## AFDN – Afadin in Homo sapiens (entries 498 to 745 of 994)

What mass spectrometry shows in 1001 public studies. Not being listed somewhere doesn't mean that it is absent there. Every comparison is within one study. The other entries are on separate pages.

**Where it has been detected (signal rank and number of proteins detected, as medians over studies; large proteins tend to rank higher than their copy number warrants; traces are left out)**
- myocardium; no. 3000 of 6000 (1 study)
- teratoma; no. 2300 of 3400 (1 study)
- Ramos cells; no. 3000 of 5700 (2 studies, 2800 to 3100)
- lymphoma cell lines; no. 3700 of 9100 (1 study)
- femoral artery; no. 2400 of 3600 (1 study)
- monocyte-derived macrophages; no. 2800 of 4900 (2 studies, 820 to 4700)
- SK-MEL-147 cells; no. 3500 of 8000 (1 study)
- diffuse intrinsic pontine glioma cells; no. 2400 of 3800 (1 study)
- Kasumi-1 cells; no. 2800 of 5000 (2 studies, 2200 to 3500)
- frontal cortex; no. 2600 of 4100 (3 studies, 1100 to 2800)
- microglia; no. 3400 of 7200 (1 study)
- olfactory mucosa; no. 2300 of 3300 (1 study)
- CD34+ hematopoietic stem/progenitor cells; no. 3400 of 7000 (1 study)
- SW480 and SW620 cells; no. 2400 of 3700 (1 study)
- U937 cells; no. 3400 of 6800 (2 studies, 2400 to 4300)
- DAOY cells; no. 3400 of 7000 (1 study)
- tumor pericytes; no. 3100 of 5600 (1 study)
- SUM159PT cells; no. 3100 of 5600 (3 studies, 1400 to 3100)
- A549 cells (Homo sapiens with Human adenovirus C serotype 5); no. 3100 of 5600 (1 study)
- HFF-1 cells; no. 3500 of 7200 (2 studies)
- PC-3 cells; no. 3300 of 6300 (4 studies, 800 to 4100)
- craniopharyngioma; no. 2500 of 3600 (1 study)
- A375 cells; no. 3700 of 8000 (5 studies, 3300 to 5300)
- bile duct; no. 2800 of 4600 (1 study)
- OCI-AML3 cells; no. 3300 of 6000 (1 study)
- heart; no. 2800 of 4300 (2 studies, 2500 to 3100)
- HFF-1 cells (Homo sapiens with Human betaherpesvirus 5); no. 3000 of 5100 (1 study)
- A549 cells (Homo sapiens with Influenza B virus); no. 3100 of 5300 (1 study)
- monocyte-derived mature dendritic cells (Homo sapiens with Human alphaherpesvirus 1); no. 2700 of 3900 (1 study)
- PSN1 cells; no. 4100 of 8900 (1 study)
- granulosa cells; no. 2900 of 4600 (3 studies, 1100 to 3100)
- HMC3 cells; no. 4000 of 8100 (2 studies, 2900 to 5100)
- dentate gyrus; no. 3100 of 4900 (1 study)
- pancreatic stellate cells; no. 2900 of 4200 (1 study)
- AC16 cells; no. 3600 of 6500 (2 studies, 3300 to 4000)
- AGS cells; no. 3300 of 5300 (3 studies, 3200 to 3300)
- BJ-5ta cells; no. 3600 of 6400 (1 study)
- PLB-985 cells; no. 3500 of 5900 (1 study)
- LGG275 astrocytoma cells; no. 3400 of 5300 (1 study)
- LP-1 cells; no. 4200 of 8100 (1 study)
- EGI-1 cells; no. 3600 of 5800 (1 study)
- skeletal muscle; no. 3400 of 5100 (1 study)
- bone marrow mesenchymal stromal cells; no. 3600 of 5800 (1 study)
- dermal fibroblasts; no. 3800 of 6200 (4 studies, 3000 to 4500)
- OPM-2 cells; no. 4400 of 8100 (1 study)
- cultured adipocytes; no. 3800 of 6000 (1 study)
- A2780 cells; no. 4300 of 7600 (2 studies, 3700 to 4900)
- NCI-H292 cells; no. 3800 of 6000 (1 study)
- MOLM-13 cells; no. 4100 of 6600 (2 studies, 2600 to 5500)
- OV81.2 cells; no. 4400 of 7200 (1 study)
- hepatic stellate cells; no. 4200 of 6400 (1 study)
- skin tumor; no. 4300 of 6500 (1 study)
- OCI-AML2 cells; no. 4200 of 6100 (1 study)
- Jurkat cells; no. 4800 of 7500 (6 studies, 4000 to 5400)
- OV231 cells; no. 4700 of 7200 (1 study)
- IMR-90 cells; no. 5100 of 7500 (1 study)

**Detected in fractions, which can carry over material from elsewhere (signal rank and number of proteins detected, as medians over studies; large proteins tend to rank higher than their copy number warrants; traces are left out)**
- PANC-1 cells, extracellular vesicles; no. 120 of 2500 (1 study)
- Expi293F cells, extracellular vesicles; no. 200 of 2900 (1 study)
- K562 cells, lysosomes; no. 270 of 3700 (1 study)
- K562 cells, lysosomal insoluble fraction; no. 260 of 3600 (1 study)
- HEK293T cells, gel filtration complex fractions; no. 180 of 1500 (1 study)
- LAPC-4 cells, extracellular vesicles; no. 440 of 5600 (1 study)
- HAP1 cells, nucleus; no. 320 of 2400 (1 study)
- hippocampus, lysis buffer extract; no. 430 of 4300 (1 study)
- HEK293T cells, lysosomes; no. 360 of 2700 (1 study)
- fetal cortex cerebroids, insoluble extracellular matrix fraction; no. 360 of 2500 (1 study)
- pancreatic cancer cell lines, cell surface; no. 480 of 3600 (1 study)
- fibroblasts, organelles (Homo sapiens with Murine respirovirus); no. 730 of 6700 (1 study)
- HEK293T cells, extracellular vesicles; no. 420 of 2100 (3 studies, 110 to 420)
- HEK293 cells, mitochondria; no. 540 of 3400 (5 studies, 330 to 2000)
- fibroblasts, organelles; no. 760 of 6700 (1 study)
- HEK293 cells, nucleoplasm; no. 570 of 3700 (2 studies, 410 to 720)
- HBEC34-KT cells, culture medium; no. 670 of 5000 (1 study)
- cerebral cortex, microvessels; no. 740 of 6100 (1 study)
- fibroblasts, nucleus (Homo sapiens with Murine respirovirus); no. 790 of 6600 (1 study)
- HEK293T cells, microsomes; no. 790 of 6400 (1 study)
- fetal cortex cerebroids, cellular CHAPS-soluble fraction; no. 520 of 2700 (1 study)
- HEK293T cells, REEP5-positive ER membrane vesicles; no. 640 of 3700 (1 study)
- fibroblasts, nucleus; no. 860 of 6600 (1 study)
- pancreatic cancer cell lines, nucleus; no. 580 of 2800 (1 study)
- HEK293 cells, culture medium; no. 570 of 2500 (1 study)
- A549 cells, early endosomes (Homo sapiens with Influenza A virus); no. 980 of 7400 (1 study)
- SH-SY5Y cells, mitochondria; no. 630 of 3000 (1 study)
- HepG2 cells, mitochondria; no. 490 of 1700 (1 study)
- Caco-2 cells, membranes; no. 640 of 2600 (1 study)
- plasma cells, cell surface; no. 800 of 3500 (1 study)
- MCF10A cells, extracellular vesicles; no. 610 of 2100 (1 study)
- PANC-1 cells, culture medium; no. 730 of 2800 (1 study)
- HEK293F cells, nucleus; no. 980 of 5100 (1 study)
- HCT116 cells, membranes; no. 910 of 3800 (1 study)
- pancreatic cancer cell lines, culture medium; no. 820 of 2900 (2 studies, 450 to 1200)
- PC-3 cells, membranes; no. 1100 of 4600 (1 study)
- glioblastoma cells, mitochondria-associated membranes; no. 1400 of 7500 (1 study)
- fibroblasts, cytosol; no. 1300 of 6100 (1 study)
- nasal epithelial cells, mucus; no. 1000 of 4000 (1 study)
- hippocampus, RIPA buffer extract; no. 1100 of 4200 (1 study)
- cerebral cortex, synaptoneurosomes; no. 1200 of 5400 (1 study)
- HEK293 cells, soluble fraction; no. 1100 of 4300 (1 study)
- colorectal cancer cell lines, culture medium; no. 1100 of 4100 (1 study)
- bronchial epithelial cells, mucus; no. 1100 of 4000 (1 study)
- cancer-associated fibroblasts, culture medium; no. 1100 of 4100 (1 study)
- fibroblasts, cytosol (Homo sapiens with Murine respirovirus); no. 1400 of 5900 (1 study)
- naive pluripotent stem cells, chromatin; no. 1300 of 5600 (1 study)
- angular gyrus, sarkosyl-insoluble fraction; no. 1600 of 7500 (1 study)
- neuroblastoma xenograft, plasma membrane; no. 1200 of 4400 (1 study)
- brain white matter, myelin; no. 1300 of 4600 (1 study)
- HEK293F cells, cytoplasm; no. 1500 of 5700 (1 study)

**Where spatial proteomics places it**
- plasma membrane; HEK293 cells, SGBS preadipocytes, THP-1 cells, A549 cells

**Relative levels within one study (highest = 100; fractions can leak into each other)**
- biliary tract cancer cell lines 100, liver cancer cell lines 91, endometrium cancer cell lines 81, esophagus cancer cell lines 80, down to pleura cancer cell lines 40
- ABC-1 cells 100, PC-3 cells 55, RERF-LC-KJ cells 11
- HCC1143 cells 100, SUM149PT cells 68, BT-20 cells 64, CAL-51 cells 63, down to T47D cells 22
- hepatocytes 100, liver sinusoidal endothelial cells 32, Kupffer cells 10, hepatic stellate cells 4
- induced pluripotent stem cells 100, embryoid bodies 96, foreskin fibroblasts 45
- induced pluripotent stem cells 100, HT-29 cells 91, RKO cells 28
- embryoid bodies 100, embryonic stem cells 74, foreskin fibroblasts 48
- UT-7 cells 100, EOL-1 cells 78, SD-1 cells 67, SKM-1 cells 58, down to HL-60 cells 2
- RPMI-7951 cells 100, SK-MEL-1 cells 94, SH-4 cells 55, SK-MEL-3 cells 44, down to A375 cells 33
- Kasumi-10 cells 100, HAL-01 cells 67, Kasumi-2 cells 62, MHH-CALL-3 cells 55, down to P12-ICHIKAWA cells 12
- Kasumi-10 cells 100, MHH-CALL-3 cells 62, HAL-01 cells 46, Kasumi-2 cells 43, down to MOLT-4 cells 12
- SU.86.86 cells 100, COR-L24 cells 56, KYSE-270 cells 37, TT cells 27
- embryonic stem cells 100, 2102Ep cells 25
- induced pluripotent stem cells 100, HUVEC 39, iPSC-derived endothelial cells 37
- fractions of trophectoderm stem cells: extracellular vesicles 100, whole 7
- CAL-33 cells 100, HEK293T cells 90, SK-N-AS cells 59, Jurkat cells 15
- white adipose tissue 100, stromal vascular fraction 92, adipocytes 33
- HEK293T cells 100, U2OS cells 66, RPE1 cells 57, HCT116 cells 37
- HepG2 cells 100, SNU-387 cells 96, Hep3B cells 87, Huh7 cells 75, down to HLE cells 23
- K562 cells 100, A431 cells 67, LPS141 cells 65, NCI-H1975 cells 57, down to Jurkat cells 10
- Panc 10.05 cells 100, PANC-1 cells 79, AsPC-1 cells 72, HPAC cells 59, down to SW1990 cells 37
- HepG2 cells 100, K562 cells 65, HEK293 cells 42, GAMG cells 40, down to LNCaP cells 1
- HepG2 cells 100, SNU-387 cells 95, Hep3B cells 87, Huh7 cells 75, down to HLE cells 23
- PANC-1 cells 100, PANC-1 and stellate cell co-culture 92
- KURAMOCHI cells 100, NIH:OVCAR-3 cells 60, SK-OV-3 cells 58, OVSAHO cells 53, down to A2780 cells 13
- K562 cells 100, MOLM-16 cells 60, NOMO-1 cells 40

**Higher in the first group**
- dBET6-resistant vs parental — human A1847 ovarian cancer cells — 1.6x (n=4)
- BRAF-inhibitor-resistant A375R vs parental A375, both DMSO-treated — BRAF-inhibitor-resistant human A375R melanoma cells selected with PLX4032 vs human A375 melanoma cells — 1.7x (n=4)
- MDM2 knockout vs non-targeting control, both infected with SARS-CoV-2 — human A549 lung adenocarcinoma cells expressing ACE2 and H2B-mRFP, infected with SARS-CoV-2 — 1.7x (n=4)
- EBV infection (28 days) vs uninfected — primary B cells isolated from human peripheral blood and cultured — 1.5x (n=3)
- 24 h after induction vs uninduced, both DMSO vehicle — chromatin fraction of human BLaER1 cells — 1.8x (n=3)
- tazemetostat vs DMSO, wild-type HIV-1 infection — human CD4+ T cells infected in vitro with wild-type HIV-1 — 1.8x (n=6)
- day 43 vs day 0 of differentiation — human cerebral organoids derived from stem cells — 1.3x (n=4)
- day 70 vs day 0 of differentiation — human cerebral organoids derived from stem cells — 1.4x (n=4)
- embryoid body differentiation vs undifferentiated stem cells — embryoid bodies differentiated from human HS980 embryonic stem cells vs human HS980 embryonic stem cells — 1.3x (n=3)
- NAA38 knockout vs wild type — human HAP1 cells — 3.6x (n=4)
- TSPAN2 overexpression vs CD63 overexpression — extracellular vesicles from human HEK-293T cells — 1.8x (n=3)
- HCMV infection (48 h) vs mock, in ZAP knockout cells — human HFF-1 foreskin fibroblasts — 1.5x (n=4)
- venetoclax-azacitidine resistant subline vs parental — human HL-60 acute myeloid leukemia cells — 2.8x (n=4)
- day 2 vs day 0 of neuronal differentiation — H9 human embryonic stem cells differentiating into induced neurons by NGN2 induction — 1.5x (n=2)
- day 4 vs day 0 of neuronal differentiation — H9 human embryonic stem cells differentiating into induced neurons by NGN2 induction — 1.5x (n=2)
- day 6 vs day 0 of neuronal differentiation — H9 human embryonic stem cells differentiating into induced neurons by NGN2 induction — 1.7x (n=2)
- day 8 vs day 0 of neuronal differentiation — H9 human embryonic stem cells differentiating into induced neurons by NGN2 induction — 1.8x (n=2); this study has 2 more such comparisons
- iPSC 201B7 vs parental dermal fibroblasts — human induced pluripotent stem cells 201B7 vs human dermal fibroblasts HDF1388 in culture — 2.4x (n=3)
- day 28 of neuronal differentiation vs undifferentiated iPSCs — human KOLF2.1J iPSCs differentiated into neurons in culture — 1.6x (n=5)
- day 3 vs day 0 of doxycycline-induced NGN3 differentiation — human NGN3-inducible iPSC-derived neurons (NGN3m line) differentiated in culture — 1.8x (n=3)
- day 5 vs day 0 of doxycycline-induced NGN3 differentiation — human NGN3-inducible iPSC-derived neurons (NGN3m line) differentiated in culture — 1.8x (n=3)
- day 13 of differentiation vs day 0 iPSCs — human Ff-I01 iPSCs differentiated into hepatocyte-like cells in 2D culture — 1.3x (n=3)
- day 17 of differentiation vs day 0 iPSCs — human Ff-I01 iPSCs differentiated into hepatocyte-like cells in 2D culture — 2x (n=2)
- day 21 of differentiation vs day 0 iPSCs — human Ff-I01 iPSCs differentiated into hepatocyte-like cells in 2D culture — 1.5x (n=3)
- day 15 of differentiation vs day 0, wild type — human LUHMES cells differentiated towards neurons in culture — 1.8x (n=3)
- radioresistant vs parental (radiosensitive) — human MDA-MB-231 triple-negative breast cancer cells — 1.7x (n=3)
- PMA vs untreated — human MO3.13 oligodendroglial cell line — 1.5x (n=3)
- M1 polarization (LPS + IFN-gamma) vs M2 polarization (IL-4 + IL-13) — in vitro polarized macrophages derived from blood monocytes of healthy donors — 7.2x (n=3)
- ALKAL2 (24 h) vs untreated — human NB1 neuroblastoma cells — 1.3x (n=2)
- EZH2 inhibitor vs DMSO — human OCI-Ly7 diffuse large B cell lymphoma cells — 1.6x (n=4)
- P3H1 siRNA vs control siRNA — human PANC-1 pancreatic cancer cells — 1.5x (n=3)
- 5 uM brequinar (7 days) vs DMSO — human PaTu-8902 pancreatic cancer cells — 1.3x (n=3)
- long-term zinc treatment vs untreated — human PC-3 prostate cancer cells — 6x (n=3)
- day 3 vs day 0 of neuronal induction, 2D culture — human ReNcell neural stem cells differentiated into neurons — 1.3x (n=2)
- miR-143 mimic vs scrambled control miRNA — primary human retinal endothelial cells — 1.6x (n=4)
- differentiated vs undifferentiated, wild type — human SH-SY5Y neuroblastoma cells — 2.5x (n=3)
- MZ1-resistant vs parental — human SUM159 breast cancer cells — 1.6x (n=4)
- 2% DMSO vs N2B27 medium without DMSO — human naive pluripotent stem cells differentiated in 2D culture toward trophectoderm — 1.6x
- reconditioning with whole blood vs decellularized — tissue-engineered human veins — 1.3x (n=15)

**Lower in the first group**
- adrenocortical tumour vs normal adrenal tissue — adrenal gland tissue from children — 1.5x (n=32)
- BT-549 triple-negative breast cancer cells vs non-tumorigenic MCF-10A cells — human BT-549 breast cancer cells vs human MCF-10A breast epithelial cells — 2.1x (n=9)
- 30 days of differentiation vs undifferentiated stem cells — human neocortex-derived neuroepithelial stem cell cultures — 2x (n=3)
- 60 days of differentiation vs undifferentiated stem cells — human neocortex-derived neuroepithelial stem cell cultures — 3.1x (n=3)
- 90 days of differentiation vs undifferentiated stem cells — human neocortex-derived neuroepithelial stem cell cultures — 2.3x (n=3)
- 120 days of differentiation vs undifferentiated stem cells — human neocortex-derived neuroepithelial stem cell cultures — 1.5x (n=2)
- active eosinophilic esophagitis vs controls without active disease — esophageal biopsies from people — 1.8x (n=15)
- Barrett's esophagus vs normal esophagus — esophageal biopsies from humans — 1.8x (n=5)
- invasive carcinoma vs FOXJ1-negative epithelium — laser-microdissected epithelial cells from human fallopian tube lesions and high-grade serous carcinoma — 1.5x (n=6)
- MG132 vs DMSO in cysteine-free medium — human HEK293T cells — 1.8x (n=4)
- ionizing radiation-induced senescence vs proliferating cells — human hTERT RPE-1 retinal pigment epithelial cells — 2.1x (n=4)
- PHLDA1 silencing vs control shRNA — human IMR-32 neuroblastoma cells stably transduced with shRNA lentivirus — 1.8x (n=5)
- day 60 vs day 5 of maturation, cTnC D65A mutant — human iPSC-derived cardiomyocytes — 17x (n=3)
- iPSC-derived endothelial cells (day 21) vs undifferentiated iPSCs — human iPSC-derived endothelial cells vs human induced pluripotent stem cells — 2.6x (n=3)
- passage 0 vs day 17 of differentiation — human induced pluripotent stem cells differentiated into keratinocytes in culture — 1.7x (n=5)
- CTL019 CAR-T cells (3 days) vs no CAR-T cells, non-targeting control — human JeKo-1 mantle cell lymphoma cells with CRISPR activation — 1.6x (n=3)
- chronic BRAF-inhibitor resistant vs parental, both DMSO-treated — human K029A melanoma cells — 1.7x (n=3)
- ATP6V1E1 knockdown vs non-targeting control — lysosomes isolated by Lyso-IP from human K562 CRISPRi cells (total lysosomal extract) — 2.7x (n=3)
- severe alcohol-related hepatitis vs healthy liver — RIPA-insoluble protein fraction of human liver tissue — 3.4x (n=11)
- LNCaP prostate cancer cells vs benign RWPE-1 cells, both in MEM — human LNCaP prostate cancer cells vs human RWPE-1 benign prostate epithelial cells — 4.7x (n=3)
- lung tumor vs normal tumor-adjacent tissue — lung tissue of non-small cell lung cancer patients — 1.9x (n=25)
- fibrotic honeycomb airways vs non-fibrotic control airways — airway cells laser-microdissected from human lung tissue sections — 2.1x (n=6)
- squamous cell carcinoma vs adenocarcinoma — early-stage non-small cell lung cancer tumours — 1.5x (n=32)
- large cell carcinoma vs adenocarcinoma — early-stage non-small cell lung cancer tumours — 1.4x (n=22)
- cisplatin-resistant vs cisplatin-sensitive — human MDA-MB-231 triple-negative breast cancer cells — 2.7x (n=3)
- cisplatin-resistant vs cisplatin-sensitive — human MDA-MB-231 triple-negative breast cancer cells — 2.3x (n=3)
- DNMT3L knockout vs wild type — chromatin-enriched fraction of human H9 naive pluripotent stem cells — 2.3x (n=3)
- ALKAL2 with lorlatinib vs ALKAL2 alone, 24 h — human NB1 neuroblastoma cells — 1.4x (n=2)
- PC3 prostate cancer cells vs benign RWPE-1 cells, both in MEM — human PC3 prostate cancer cells vs human RWPE-1 benign prostate epithelial cells — 4.6x (n=3)
- STAU1 knockdown vs control — human RD embryonal rhabdomyosarcoma cells — 4.2x (n=3)
- day 8 vs day 0 of neuronal induction, 3D culture — human ReNcell neural stem cells differentiated into neurons — 1.3x (n=2)
- day 18 vs day 0 of neuronal induction, 3D culture — human ReNcell neural stem cells differentiated into neurons — 1.6x (n=2)
- retinoic acid (7 days) vs vehicle — human SH-SY5Y neuroblastoma cells — 1.5x (n=3)
- DON plus prostratin vs untreated — human U1 promonocytic cells latently infected with HIV-1 — 1.3x (n=3)
- aging vs control — human WI-38 fibroblast cells — 1.7x

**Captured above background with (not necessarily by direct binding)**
- CAR-BirA BioID vs control construct — streptavidin pull-downs from human 16HBE bronchial epithelial cells — 2900x (n=4)
- CD9-TurboID vs cytosolic TurboID, 30 min biotin — streptavidin pull-downs of biotinylated proteins from CD9-knockout human A549 lung epithelial cells — 2.8x (n=3)
- CD9-TurboID vs cytosolic TurboID, 60 min biotin — streptavidin pull-downs of biotinylated proteins from CD9-knockout human A549 lung epithelial cells — 6.6x (n=3)
- CD9-TurboID vs cytosolic TurboID, 240 min biotin — streptavidin pull-downs of biotinylated proteins from CD9-knockout human A549 lung epithelial cells — 5.1x (n=3)
- APEX-KCNK3 pull-down vs YFP or empty-vector control — streptavidin pull-downs of biotinylated proteins from human cells expressing APEX constructs — quantified only in APEX-KCNK3 (n=3)
- FLAG-TurboID-UPF1 vs FLAG-TurboID alone, in SMG7 knockout cells with SMG5 knockdown — streptavidin pull-downs of biotinylated proteins from human Flp-In T-REx 293 cells expressing FLAG-TurboID constructs — quantified only in UPF1 KO+SMG5 KD (n=3)
- AXL-BirA* with doxycycline and biotin vs biotin only — NeutrAvidin pull-downs from human H1299 cells carrying doxycycline-inducible AXL-BirA*-FLAG — quantified only in AXL BioID (n=3)
- AXL-BirA* with doxycycline and biotin vs doxycycline only — NeutrAvidin pull-downs from human H1299 cells carrying doxycycline-inducible AXL-BirA*-FLAG — quantified only in AXL BioID (n=3)
- anti-Protrudin immunoprecipitation vs no-antibody control — immunoprecipitates from DSP-crosslinked human HCT116 cells — quantified only in Protrudin IP (n=3)
- Kir2.1 wild-type BioID vs transmembrane control BioID — BirA*-FLAG bait BioID streptavidin pull-downs from human Flp-In T-REx 293 cells — 3.4x (n=3)
- AXL-BirA-HA pull-down vs BirA-HA alone, both not stimulated — BioID streptavidin pull-downs from human HEK293 cells — 110x (n=3)
- AXL-BirA-HA pull-down vs BirA-HA alone, both stimulated with GAS6 — BioID streptavidin pull-downs from human HEK293 cells — 86x (n=3)
- BirA*-FLAG-HDLBP induced (doxycycline) vs uninduced, both with biotin — streptavidin pull-downs of biotinylated proteins from human HEK293 Flp-In T-REx cells carrying BirA*-FLAG-HDLBP — quantified only in HDLBP BioID (n=2)
- nsp1-BioID2 pull-down vs BioID2-HA control pull-down — streptavidin pull-downs of biotinylated proteins from human HEK293 cells expressing BioID2 fusions — 11x (n=2)
- P44L HA-N-MYC pull-down vs control pull-down — anti-HA pull-downs from human HEK293 cells — 2.1x (n=2)
- RNPS1 C-terminal deletion-TurboID vs NLS-TurboID control — streptavidin pull-downs of biotinylated proteins from human HEK293 Flp-In T-REx cells expressing FLAG-TurboID constructs — quantified only in RNPS1 DelC (n=4)
- RNPS1 RRM-TurboID vs NLS-TurboID control — streptavidin pull-downs of biotinylated proteins from human HEK293 Flp-In T-REx cells expressing FLAG-TurboID constructs — quantified only in RNPS1 RRM (n=4)
- APEX2-CFTR WT pull-down vs non-transfected cells — streptavidin pull-downs of biotinylated proteins from human HEK293 cells — 45x (n=3)
- TurboID-CFTR WT pull-down vs non-transfected cells — streptavidin pull-downs of biotinylated proteins from human HEK293 cells — quantified only in TurboID-CFTR WT (n=4)
- APEX-ABCC4 vs knockout cells without APEX construct, DMSO-treated — streptavidin pull-downs of APEX-ABCC4 proximity labeling in ABCC4-knockout HEK293 cells — quantified only in ABCC4 DMSO (n=2)
- LYN-miniTurbo pull-down vs GFP-miniTurbo, both DMSO — streptavidin pull-downs of miniTurbo proximity labelling in human Flp-In T-REx 293 cells — 6.8x (n=3)
- FLAG-SCRIB pull-down vs control pull-down — anti-FLAG pull-downs from human HEK293T cells — 57x (n=9)
- HDAC1-BirA* pull-down vs BirA*-NLS — streptavidin pull-downs from human HEK293T cells transiently expressing BirA* fusion proteins — 2.6x (n=3)
- TurboID-FOXQ1 pull-down vs TurboID alone — streptavidin pull-downs from human HEK293T cells expressing TurboID, treated with biotin — 7.6x (n=4)
- APEX2-SEC12 vs APEX2 alone, in parental cells — human 293T cells expressing APEX2 alone or APEX2-tagged ER exit site components — 7.5x (n=4)
- APEX2-SEC13 vs APEX2 alone, in parental cells — human 293T cells expressing APEX2 alone or APEX2-tagged ER exit site components — 13x (n=4)
- APEX2-SEC23B vs APEX2 alone, in parental cells — human 293T cells expressing APEX2 alone or APEX2-tagged ER exit site components — 18x (n=4)
- APEX2-SEC24A vs APEX2 alone, in parental cells — human 293T cells expressing APEX2 alone or APEX2-tagged ER exit site components — 7.1x (n=4); this study has 8 more such comparisons
- FAM134C homodimer pull-down vs Venus fragments alone — anti-GFP pull-downs from human HEK293T cells transiently expressing split-Venus fragments — quantified only in FAM134C homodimer (n=3)
- BioID1-LRRK2 pull-down vs BioID1 tag alone — BioID1 streptavidin pull-downs from human HEK293T cells — 2.6x (n=8)
- BioID2-LRRK2 pull-down vs BioID2 tag alone — BioID2 streptavidin pull-downs from human HEK293T cells — 5.8x (n=9)
- PRICKLE3 miniTurboID vs miniTurboID alone — streptavidin pull-downs of biotinylated proteins from human HEK293 T-REx cells expressing miniTurboID-V5 — 5.2x (n=5)
- BirA-alpha-catenin pull-down vs BirA empty vector — streptavidin pull-downs from human Hep3B hepatocellular carcinoma cells expressing doxycycline-induced BirA-tagged proteins — 44x (n=4)
- BirA-alpha-catenin pull-down vs BirA empty vector — streptavidin pull-downs from human HLF hepatocellular carcinoma cells expressing doxycycline-induced BirA-tagged proteins — 45x (n=3)
- AXL-BirA-HA pull-down vs BirA-HA alone, both not stimulated — BioID streptavidin pull-downs from human LN229 glioblastoma cells — quantified only in AXL bait (n=3)
- AXL-BirA-HA pull-down vs BirA-HA alone, both stimulated with GAS6 — BioID streptavidin pull-downs from human LN229 glioblastoma cells — quantified only in AXL bait GAS6 (n=3)
- EVI1 IP vs IgG IP, in 4x PLDLS cells — anti-EVI1 immunoprecipitates from nuclear lysates of human MUTZ3 cells vs IgG control immunoprecipitates from nuclear lysates of human MUTZ3 cells — quantified only in EVI1 IP PLDLS (n=3)
- anti-BOLL pull-down vs IgG control pull-down — immunoprecipitates from oocyte-like cells differentiated from human H9 embryonic stem cells with BMP4 and BOLL overexpression — 3.3x (n=2)
- BirA*-KRasG12V pull-down vs BirA* alone, cells on plastic dishes — streptavidin pull-downs from a human pancreatic cell line (KP4, Suit-2 or h6c7) expressing BirA* constructs — 83x (n=3)
- APEX2-CCNF biotinylation with biotin-phenol vs without biotin-phenol — streptavidin pull-downs from human SH-SY5Y cells stably expressing myc-APEX2-CCNF — 14x (n=3)